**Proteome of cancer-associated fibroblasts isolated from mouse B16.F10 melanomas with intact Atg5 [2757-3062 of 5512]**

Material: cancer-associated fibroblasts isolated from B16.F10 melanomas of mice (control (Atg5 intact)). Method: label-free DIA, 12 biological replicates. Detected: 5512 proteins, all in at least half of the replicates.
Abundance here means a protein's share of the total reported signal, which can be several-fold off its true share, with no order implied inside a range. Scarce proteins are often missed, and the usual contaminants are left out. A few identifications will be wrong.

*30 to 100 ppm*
  Aaas – Aladin [P58742]
  Aatf – Protein AATF [Q9JKX4]
  Abr – Active breakpoint cluster region-related protein [Q5SSL4]
  Acad11 – Acyl-CoA dehydrogenase family member 11 [Q80XL6]
  Acap2 – Arf-GAP with coiled-coil, ANK repeat and PH domain-containing protein 2 [Q6ZQK5]
  Acsl1 – Long-chain-fatty-acid--CoA ligase 1 [P41216]
  Acy1 – Aminoacylase-1 [Q99JW2]
  Afg3l1 – Mitochondrial inner membrane m-AAA protease component AFG3L1 [Q920A7]
  Ahctf1 – Protein ELYS [Q8CJF7]
  Akr1c13 – Aldo-keto reductase family 1 member C13 [Q8VC28]
  Alkbh5 – RNA demethylase ALKBH5 [Q3TSG4]
  Anln – Anillin [Q8K298]
  Ap1g2 – AP-1 complex subunit gamma-like 2 [O88512]
  Arhgef11 – Rho guanine nucleotide exchange factor (GEF) 11 [Q68FM7]
  Arih1 – E3 ubiquitin-protein ligase ARIH1 [Q9Z1K5]
  Arsa – Arylsulfatase A [P50428]
  Asap2 – Arf-GAP with SH3 domain, ANK repeat and PH domain-containing protein 2 [Q7SIG6]
  Ascc3 – Activating signal cointegrator 1 complex subunit 3 [E9PZJ8]
  Atf6 – Cyclic AMP-dependent transcription factor ATF-6 alpha [F6VAN0]
  Atg13 – Autophagy-related protein 13 [Q91YI1]
  Atp6v0a2 – V-type proton ATPase 116 kDa subunit a 2 [P15920]
  Aven – Cell death regulator Aven [Q9D9K3]
  Babam1 – BRISC and BRCA1-A complex member 1 [Q3UI43]
  Bckdhb – 2-oxoisovalerate dehydrogenase subunit beta, mitochondrial [Q6P3A8]
  Bet1l – BET1-like protein [O35153]
  Bnip2 – BCL2/adenovirus E1B 19 kDa protein-interacting protein 2 [O54940]
  Bod1l – Biorientation of chromosomes in cell division protein 1-like 1 [E9Q6J5]
  Brix1 – Ribosome biogenesis protein BRX1 homolog [Q9DCA5]
  Cadm1 – Cell adhesion molecule 1 [Q8R5M8]
  Cadm4 – Cell adhesion molecule 4 [Q8R464]
  Camsap1 – Calmodulin-regulated spectrin-associated protein 1 [A2AHC3]
  Cbx8 – Chromobox protein homolog 8 [Q9QXV1]
  Ccdc25 – Coiled-coil domain-containing protein 25 [Q78PG9]
  Cdc34/Ube2r2 – Ubiquitin-conjugating enzyme E2 R1 [Q8CFI2]
  Cdc73 – Parafibromin [Q8JZM7]
  Chid1 – Chitinase domain-containing protein 1 [Q922Q9]
  Chlsn – Cholesin [Q9CXL3]
  Chmp2b – Charged multivesicular body protein 2b [Q8BJF9]
  Chmp3 – Charged multivesicular body protein 3 [Q9CQ10]
  Cirbp – Cold-inducible RNA-binding protein [P60824]
  Clasp1 – CLIP-associating protein 1 [Q80TV8]
  Cmbl – Carboxymethylenebutenolidase homolog [Q8R1G2]
  Cnot1 – CCR4-NOT transcription complex subunit 1 [Q6ZQ08]
  Coq5 – 2-methoxy-6-polyprenyl-1,4-benzoquinol methylase, mitochondrial [Q9CXI0]
  Cox15 – Heme A synthase COX15 [Q8BJ03]
  Crbn – Protein cereblon [Q8C7D2]
  Cryl1 – Lambda-crystallin homolog [Q99KP3]
  Csad – Cysteine sulfinic acid decarboxylase [Q9DBE0]
  Cst3 – Cystatin-C [P21460]
  Cwc27 – Spliceosome-associated protein CWC27 homolog [Q3TKY6]
  Cyfip2 – Cytoplasmic FMR1-interacting protein 2 [Q5SQX6]
  Cyrib – CYFIP-related Rac1 interactor B [Q921M7]
  Dap3 – Small ribosomal subunit protein mS29 [Q9ER88]
  Dcp1a – mRNA-decapping enzyme 1A [Q91YD3]
  Dcxr – L-xylulose reductase [Q91X52]
  Ddah1 – N(G),N(G)-dimethylarginine dimethylaminohydrolase 1 [Q9CWS0]
  Ddr2 – Discoidin domain-containing receptor 2 [Q62371]
  Ddx20 – Probable ATP-dependent RNA helicase DDX20 [Q9JJY4]
  Ddx24 – ATP-dependent RNA helicase DDX24 [Q9ESV0]
  Ddx54 – ATP-dependent RNA helicase DDX54 [Q8K4L0]
  Dhodh – Dihydroorotate dehydrogenase (quinone), mitochondrial [O35435]
  Dhrs13 – Dehydrogenase/reductase SDR family member 13 [Q5SS80]
  Dhx37 – DEAH (Asp-Glu-Ala-His) box polypeptide 37 [Q6NZL1]
  Dnajc19 – Mitochondrial import inner membrane translocase subunit TIM14 [Q9CQV7]
  Dock9/Dock11/Dock10 – Dedicator of cytokinesis protein 9 [Q8BIK4]
  Dpp8 – Dipeptidyl peptidase 8 [Q80YA7]
  Dynll2 – Dynein light chain 2, cytoplasmic [Q9D0M5]
  Ecsit – Evolutionarily conserved signaling intermediate in Toll pathway, mitochondrial [Q9QZH6]
  Eed – Polycomb protein EED [Q921E6]
  Ehd3 – EH domain-containing protein 3 [Q9QXY6]
  Eif1ad – Probable RNA-binding protein EIF1AD [Q3THJ3]
  Eif2ak2 – Interferon-induced, double-stranded RNA-activated protein kinase [Q03963]
  Eif4g3 – Eukaryotic translation initiation factor 4 gamma 3 [Q80XI3]
  Emc6 – ER membrane protein complex subunit 6 [Q9CQW0]
  Eml4 – Echinoderm microtubule-associated protein-like 4 [Q3UMY5]
  Endod1 – Endonuclease domain-containing 1 protein [Q8C522]
  ENSEMBL:ENSBTAP00000023055
  Esyt1 – Extended synaptotagmin-1 [Q3U7R1]
  Exosc3 – Exosome complex component RRP40 [Q7TQK4]
  Exosc4 – Exosome complex component RRP41 [Q921I9]
  Fis1 – Mitochondrial fission 1 protein [Q9CQ92]
  Fkbp6 – Inactive peptidyl-prolyl cis-trans isomerase FKBP6 [Q91XW8]
  Fkbp9 – Peptidyl-prolyl cis-trans isomerase FKBP9 [Q9Z247]
  Fndc3b – Fibronectin type III domain-containing protein 3B [Q6NWW9]
  Frg1 – Protein FRG1 [P97376]
  Galnt1 – Polypeptide N-acetylgalactosaminyltransferase 1 [O08912]
  Gcdh – Glutaryl-CoA dehydrogenase, mitochondrial [Q60759]
  Gm2a – Ganglioside GM2 activator [Q60648]
  Gnpda2 – Glucosamine-6-phosphate deaminase 2 [Q9CRC9]
  Gstm7 – Glutathione S-transferase Mu 7 [Q80W21]
  Gtf2e2 – General transcription factor IIE subunit 2 [Q9D902]
  Hacd2 – Very-long-chain (3R)-3-hydroxyacyl-CoA dehydratase 2 [Q9D3B1]
  Hectd1 – E3 ubiquitin-protein ligase HECTD1 [Q69ZR2]
  Hgsnat – Heparan-alpha-glucosaminide N-acetyltransferase [Q3UDW8]
  Hirip3 – HIRA-interacting protein 3 [Q8BLH7]
  Hmox2 – Heme oxygenase 2 [O70252]
  Hsdl2 – Hydroxysteroid dehydrogenase-like protein 2 [Q2TPA8]
  Htt – Huntingtin [P42859]
  Ica1 – Islet cell autoantigen 1 [P97411]
  Igbp1 – Immunoglobulin-binding protein 1 [Q61249]
  Igf2bp3 – Insulin-like growth factor 2 mRNA-binding protein 3 [Q9CPN8]
  Ikbkg – NF-kappa-B essential modulator [O88522]
  Ilvbl – 2-hydroxyacyl-CoA lyase 2 [Q8BU33]
  Ints4 – Integrator complex subunit 4 [Q8CIM8]
  Ipo11 – Importin-11 [Q8K2V6]
  Itfg1 – T-cell immunomodulatory protein [Q99KW9]
  Iws1 – Protein IWS1 homolog [Q8C1D8]
  Kif3a – Kinesin-like protein KIF3A [P28741]
  Kifbp – KIF-binding protein [Q6ZPU9]
  Klhdc4 – Kelch domain-containing protein 4 [Q921I2]
  Lemd3 – Inner nuclear membrane protein Man1 [Q9WU40]
  Leo1 – RNA polymerase-associated protein LEO1 [Q5XJE5]
  Lhfpl2 – LHFPL tetraspan subfamily member 2 protein [Q8BGA2]
  Limch1 – LIM and calponin homology domains-containing protein 1 [Q3UH68]
  Lipa – Lysosomal acid lipase/cholesteryl ester hydrolase [Q9Z0M5]
  Lnpep – Leucyl-cystinyl aminopeptidase [Q8C129]
  Magi1 – Membrane-associated guanylate kinase, WW and PDZ domain-containing protein 1 [Q6RHR9]
  Mak16 – Protein MAK16 homolog [Q8BGS0]
  Map4k4 – Mitogen-activated protein kinase kinase kinase kinase 4 [P97820]
  Map7d1 – MAP7 domain-containing protein 1 [A2AJI0]
  Mapk9 – Mitogen-activated protein kinase 9 [Q9WTU6]
  Mcam – Cell surface glycoprotein MUC18 [Q8R2Y2]
  Mecp2 – Methyl-CpG-binding protein 2 [Q9Z2D6]
  Mepce – 7SK snRNA methylphosphate capping enzyme [Q8K3A9]
  Mettl7a1 – Methyltransferase-like 7A1 [Q8C6B0]
  Mfsd10 – Major facilitator superfamily domain-containing protein 10 [Q9D2V8]
  Micos13 – MICOS complex subunit MIC13 [Q8R404]
  Mrpl10 – Large ribosomal subunit protein uL10m [Q3TBW2]
  Mrpl12 – Large ribosomal subunit protein bL12m [Q9DB15]
  Mrpl20 – Large ribosomal subunit protein bL20m [Q9CQL4]
  Mrpl37 – Large ribosomal subunit protein mL37 [Q921S7]
  Mrpl55 – Large ribosomal subunit protein mL55 [Q9CZ83]
  Mrps16 – Small ribosomal subunit protein bS16m [Q9CPX7]
  Mtmr10 – Myotubularin-related protein 10 [Q7TPM9]
  Mtor – Serine/threonine-protein kinase mTOR [Q9JLN9]
  Naa35 – N-alpha-acetyltransferase 35, NatC auxiliary subunit [Q6PHQ8]
  Nadk2 – NAD kinase 2, mitochondrial [Q8C5H8]
  Nbea – Neurobeachin [Q9EPN1]
  Ncam1 – Neural cell adhesion molecule 1 [P13595]
  Ncapd2 – Condensin complex subunit 1 [Q8K2Z4]
  Ndufa13 – NADH dehydrogenase [ubiquinone] 1 alpha subcomplex subunit 13 [Q9ERS2]
  Ndufa6 – NADH dehydrogenase [ubiquinone] 1 alpha subcomplex subunit 6 [Q9CQZ5]
  Ndufa9 – NADH dehydrogenase [ubiquinone] 1 alpha subcomplex subunit 9, mitochondrial [Q9DC69]
  Neil2 – Endonuclease 8-like 2 [Q6R2P8]
  Nfia – Nuclear factor 1 A-type [Q02780]
  Nfic – Nuclear factor 1 C-type [P70255]
  Nhsl3 – NHS-like protein 3 [A2A7S8]
  Nktr – NK-tumor recognition protein [P30415]
  Nme4 – Nucleoside diphosphate kinase, mitochondrial [Q9WV84]
  Nmt2 – Glycylpeptide N-tetradecanoyltransferase 2 [O70311]
  Nol12 – Nucleolar protein 12 [Q8BG17]
  Nol8 – Nucleolar protein 8 [Q3UHX0]
  Nrcam – Neuronal cell adhesion molecule [Q810U4]
  Nt5c3a – Cytosolic 5'-nucleotidase 3A [Q9D020]
  Nudt16l1 – Tudor-interacting repair regulator protein [Q8VHN8]
  Nudt2 – Bis(5'-nucleosyl)-tetraphosphatase [asymmetrical] [P56380]
  Nup43 – Nucleoporin Nup43 [P59235]
  Nvl – Nuclear valosin-containing protein-like [Q9DBY8]
  Nxt2/Nxt1 – NTF2-related export protein 2 [Q3UNA4]
  Osgep – tRNA N6-adenosine threonylcarbamoyltransferase [Q8BWU5]
  Oxr1 – Oxidation resistance protein 1 [Q4KMM3]
  P3h1 – Prolyl 3-hydroxylase 1 [Q3V1T4]
  Paf1 – RNA polymerase II-associated factor 1 homolog [Q8K2T8]
  Parvb – Beta-parvin [Q9ES46]
  Pdcd10 – Programmed cell death protein 10 [Q8VE70]
  Pdcl – Phosducin-like protein [Q9DBX2]
  Pfdn4 – Prefoldin subunit 4 [Q3UWL8]
  Pgs1 – CDP-diacylglycerol--glycerol-3-phosphate 3-phosphatidyltransferase, mitochondrial [Q8BHF7]
  Pip4k2c – Phosphatidylinositol 5-phosphate 4-kinase type-2 gamma [Q91XU3]
  Pon3 – Serum paraoxonase/lactonase 3 [Q62087]
  Ppa2 – Inorganic pyrophosphatase 2, mitochondrial [Q91VM9]
  Ppig – Peptidyl-prolyl cis-trans isomerase G [A2AR02]
  Ppm1a – Protein phosphatase 1A [P49443]
  Ppp1r11 – E3 ubiquitin-protein ligase PPP1R11 [Q8K1L5]
  Ppp1r14b – Protein phosphatase 1 regulatory subunit 14B [Q62084]
  Ppp2r1b – Serine/threonine-protein phosphatase 2A 65 kDa regulatory subunit A beta isoform [Q7TNP2]
  Ppp2r5a – Serine/threonine-protein phosphatase 2A 56 kDa regulatory subunit alpha isoform [Q6PD03]
  Ppp4r1 – Serine/threonine-protein phosphatase 4 regulatory subunit 1 [Q8K2V1]
  Ppp4r2 – Serine/threonine-protein phosphatase 4 regulatory subunit 2 [Q0VGB7]
  Ptpmt1 – Phosphatidylglycerophosphatase and protein-tyrosine phosphatase 1 [Q66GT5]
  Q9D937 – Uncharacterized protein C11orf98 homolog
  Qtrt1 – Queuine tRNA-ribosyltransferase catalytic subunit 1 [Q9JMA2]
  Rab24 – Ras-related protein Rab-24 [P35290]
  Rad50 – DNA repair protein RAD50 [P70388]
  Rbm19 – Probable RNA-binding protein 19 [Q8R3C6]
  Retreg3 – Reticulophagy regulator 3 [Q9CQV4]
  Rnf13 – E3 ubiquitin-protein ligase RNF13 [O54965]
  Rplp1 – Large ribosomal subunit protein P1 [P47955]
  Rrp7a – Ribosomal RNA-processing protein 7 homolog A [Q9D1C9]
  S100a11 – Protein S100-A11 [P50543]
  Sbno1 – Protein strawberry notch homolog 1 [Q689Z5]
  Sdad1 – Protein SDA1 homolog [Q80UZ2]
  Serpinf1 – Pigment epithelium-derived factor [P97298]
  Setd3 – Actin-histidine N-methyltransferase [Q91WC0]
  Setd7 – Histone-lysine N-methyltransferase SETD7 [Q8VHL1]
  Sh3bgrl – Adapter Sh3bgrl [Q9JJU8]
  Slc24a5 – Sodium/potassium/calcium exchanger 5 [Q8C261]
  Slc44a2 – Choline transporter-like protein 2 [Q8BY89]
  Smarcd2 – SWI/SNF-related matrix-associated actin-dependent regulator of chromatin subfamily D member 2 [Q99JR8]
  Snx7 – Sorting nexin-7 [Q9CY18]
  Sox10/Sox9/Sox8 – Transcription factor SOX-10 [Q04888]
  Sqle – Squalene monooxygenase [P52019]
  Srgap1/Srgap2 – SLIT-ROBO Rho GTPase-activating protein 1 [Q91Z69]
  Ssr2 – Translocon-associated protein subunit beta [Q9CPW5]
  Stam – Signal transducing adapter molecule 1 [P70297]
  Stam2 – Signal transducing adapter molecule 2 [O88811]
  Stat3 – Signal transducer and activator of transcription 3 [P42227]
  Stau1 – Double-stranded RNA-binding protein Staufen homolog 1 [Q9Z108]
  Stk3 – Serine/threonine-protein kinase 3 [Q9JI10]
  Stk39 – STE20/SPS1-related proline-alanine-rich protein kinase [Q9Z1W9]
  Strn4 – Striatin-4 [P58404]
  Supt6h – Transcription elongation factor SPT6 [Q62383]
  Syne1 – Nesprin-1 [Q6ZWR6]
  Tarbp2 – RISC-loading complex subunit TARBP2 [P97473]
  Tbl1xr1/Tbl1x – F-box-like/WD repeat-containing protein TBL1XR1 [Q8BHJ5]
  Timm17a – Mitochondrial import inner membrane translocase subunit Tim17-A [Q9Z0V8]
  Tmem126a – Transmembrane protein 126A [Q9D8Y1]
  Tmem256 – Transmembrane protein 256 [Q5F285]
  Tomm20 – Mitochondrial import receptor subunit TOM20 homolog [Q9DCC8]
  Tomm22 – Mitochondrial import receptor subunit TOM22 homolog [Q9CPQ3]
  Tor1b – Torsin-1B [Q9ER41]
  Tpd52 – Tumor protein D52 [Q62393]
  Tpgs1 – Tubulin polyglutamylase complex subunit 1 [Q99MS8]
  Tprkb – EKC/KEOPS complex subunit Tprkb [Q8QZZ7]
  Trabd – TraB domain-containing protein [Q99JY4]
  Trappc13 – Trafficking protein particle complex subunit 13 [Q3TIR1]
  Trappc8 – Trafficking protein particle complex 8 [A0A286YCX6]
  Trip12 – E3 ubiquitin-protein ligase TRIP12 [G5E870]
  Trip4 – Activating signal cointegrator 1 [Q9QXN3]
  Trmt10c – tRNA methyltransferase 10 homolog C [Q3UFY8]
  Tubg1 – Tubulin gamma-1 chain [P83887]
  Tubgcp2 – Gamma-tubulin complex component 2 [Q921G8]
  Txnrd2 – Thioredoxin reductase 2, mitochondrial [Q9JLT4]
  Tyms – Thymidylate synthase [P07607]
  Ube2e3 – Ubiquitin-conjugating enzyme E2 E3 [P52483]
  Ubr2 – E3 ubiquitin-protein ligase UBR2 [Q6WKZ8]
  Ubxn4 – UBX domain-containing protein 4 [Q8VCH8]
  Upf3b – UPF3 regulator of nonsense transcripts homolog B (yeast) [Q3ULL6]
  Urb2 – URB2 ribosome biogenesis 2 homolog (S. cerevisiae) [E9Q7L1]
  Vps11 – Vacuolar protein sorting-associated protein 11 homolog [Q91W86]
  Vps18 – Vacuolar protein sorting-associated protein 18 homolog [Q8R307]
  Vta1 – Vacuolar protein sorting-associated protein VTA1 homolog [Q9CR26]
  Vti1b – Vesicle transport through interaction with t-SNAREs homolog 1B [O88384]
  Washc2 – WASH complex subunit 2 [Q6PGL7]
  Wdr91 – WD repeat-containing protein 91 [Q7TMQ7]
  Znf22 – Zinc finger protein 22 [Q9ERU3]
  Znf512 – Zinc finger protein 512 [Q69Z99]
  Znf593 – Zinc finger protein 593 [Q9DB42]

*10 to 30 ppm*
  Anapc1 – Anaphase-promoting complex subunit 1 [P53995]
  Ap3s2 – AP-3 complex subunit sigma-2 [Q8BSZ2]
  Arhgap35 – Rho GTPase-activating protein 35 [Q91YM2]
  Ccnb1 – G2/mitotic-specific cyclin-B1 [P24860]
  Clip1 – CAP-Gly domain-containing linker protein 1 [Q922J3]
  Ctdp1 – RNA polymerase II subunit A C-terminal domain phosphatase [Q7TSG2]
  Cwf19l1 – CWF19-like protein 1 [Q8CI33]
  Ercc6l – DNA excision repair protein ERCC-6-like [Q8BHK9]
  Gle1 – mRNA export factor GLE1 [Q8R322]
  Grsf1 – G-rich sequence factor 1 [Q8C5Q4]
  Gsdme – Gasdermin-E [Q9Z2D3]
  Gstm3/Gstm7/Gstm2/… – Glutathione S-transferase Mu 3 [P19639]
  Hba – Hemoglobin subunit alpha [P01942]
  Hbs1l – HBS1-like protein [Q69ZS7]
  Hibch – 3-hydroxyisobutyryl-CoA hydrolase, mitochondrial [Q8QZS1]
  Ipo4 – Importin-4 [Q8VI75]
  Itgb6 – Integrin beta-6 [Q9Z0T9]
  Kpna6 – Importin subunit alpha-7 [O35345]
  Maip1 – m-AAA protease-interacting protein 1, mitochondrial [Q8BHE8]
  Mcts1/Mcts2 – Malignant T-cell-amplified sequence 1 [Q9DB27]
  Mon2 – Protein MON2 homolog [Q80TL7]
  Morc2a – ATPase MORC2A [Q69ZX6]
  Mtx2 – Metaxin-2 [O88441]
  Mzt2 – Mitotic-spindle organizing protein 2 [Q9CQ25]
  Ncbp3 – Nuclear cap-binding protein subunit 3 [Q8BZR9]
  Ndufab1 – Acyl carrier protein, mitochondrial [Q9CR21]
  Nelfe – Negative elongation factor E [P19426]
  Nfix/Nfic/Nfia/… – Nuclear factor 1 X-type [P70257]
  Noc3l – Nucleolar complex protein 3 homolog [Q8VI84]
  Noc4l – Nucleolar complex protein 4 homolog [Q8BHY2]
  Nup37 – Nucleoporin Nup37 [Q9CWU9]
  Oas1a – 2'-5'-oligoadenylate synthase 1A [P11928]
  Ocrl – Inositol polyphosphate 5-phosphatase OCRL [Q6NVF0]
  Pelo – Protein pelota homolog [Q80X73]
  Phf6 – PHD finger protein 6 [Q9D4J7]
  Pip5k1c – Phosphatidylinositol 4-phosphate 5-kinase type-1 gamma [O70161]
  Pla2g4a – Cytosolic phospholipase A2 [P47713]
  Pml – Protein PML [Q60953]
  Poldip2 – Polymerase delta-interacting protein 2 [Q91VA6]
  Polr1c – DNA-directed RNA polymerases I and III subunit RPAC1 [P52432]
  Polr2c – DNA-directed RNA polymerase II subunit RPB3 [P97760]
  Ppp1r9a – Protein phosphatase 1, regulatory subunit 9A [H3BJD6]
  Ppp2r5d – Serine/threonine-protein phosphatase 2A 56 kDa regulatory subunit [Q7TNL5]
  Rbpj – Recombining binding protein suppressor of hairless [P31266]
  Rgl3 – Ral guanine nucleotide dissociation stimulator-like 3 [Q3UYI5]
  Riox1 – Ribosomal oxygenase 1 [Q9JJF3]
  Rngtt – mRNA-capping enzyme [O55236]
  Rptor – Regulatory-associated protein of mTOR [Q8K4Q0]
  Scrn2 – Secernin-2 [Q8VCA8]
  Skic2 – Superkiller complex protein 2 [Q6NZR5]
  Sppl2a – Signal peptide peptidase-like 2A [Q9JJF9]
  Trim32 – E3 ubiquitin-protein ligase TRIM32 [Q8CH72]
  Ttc3 – E3 ubiquitin-protein ligase TTC3 [O88196]
  Utp4 – U3 small nucleolar RNA-associated protein 4 homolog [Q8R2N2]
  Vps26c – Vacuolar protein sorting-associated protein 26C [O35075]
  Wdr3 – WD repeat-containing protein 3 [Q8BHB4]
  Zmynd8 – Zinc finger, MYND-type-containing 8 [A2A484]
  Znfx1 – NFX1-type zinc finger-containing protein 1 [Q8R151]